**Homo sapiens ADAMTS19 (A disintegrin and metalloproteinase with thrombospondin motifs 19)**

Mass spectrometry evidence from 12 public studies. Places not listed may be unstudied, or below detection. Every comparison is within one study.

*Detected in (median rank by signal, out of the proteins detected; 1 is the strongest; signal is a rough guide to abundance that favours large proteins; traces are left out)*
  heart [rank 1500 of 2800 (1 study)]
  iPSC-derived cardiomyocytes [rank 4700 of 11000 (1 study)]
  iPSC-derived cardiac cells [rank 4000 of 6800 (1 study)]
  embryoid bodies [rank 6200 of 9500 (1 study)]

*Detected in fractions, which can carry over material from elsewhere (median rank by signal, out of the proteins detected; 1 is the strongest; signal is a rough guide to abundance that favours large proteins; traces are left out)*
  iPSC-derived cardiomyocytes, culture medium [rank 370 of 1500 (1 study)]
  MCF7 cells, extracellular vesicles [rank 620 of 2600 (1 study)]

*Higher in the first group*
  human KOLF2.1J iPSCs differentiated into neurons in culture | day 3 of neuronal differentiation vs undifferentiated iPSCs | 2.7-fold (n=5)
  human WI-38 fibroblast cells | aging vs control | 3.8-fold

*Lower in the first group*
  human hiPSC-derived Ngn2-induced neurons vs human hiPSCs | Ngn2-induced neurons (18 days) vs hiPSCs | 6.3-fold (n=2)
  human Ff-I01 iPSCs differentiated into hepatocyte-like cells in 2D culture | day 4 of differentiation vs day 0 iPSCs | 2-fold (n=2)
  human Ff-I01 iPSCs differentiated into hepatocyte-like cells in 2D culture | day 21 of differentiation vs day 0 iPSCs | 1.7-fold (n=3)
  human SH-SY5Y neuroblastoma cells | differentiated vs undifferentiated, wild type | quantified only in Undiff WT (n=3)
  human SH-SY5Y neuroblastoma cells | FT671 vs DMSO, undifferentiated | 2.4-fold (n=3)

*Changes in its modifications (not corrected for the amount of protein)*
  S86 phosphorylation (Q8TE59): human pluripotent stem cells differentiating into cerebral organoids | 4 days vs 0 min of differentiation | 3.7-fold lower (n=4)
  S86 phosphorylation (Q8TE59): human pluripotent stem cells differentiating into cerebral organoids | 8 days vs 0 min of differentiation | 4.4-fold lower (n=4)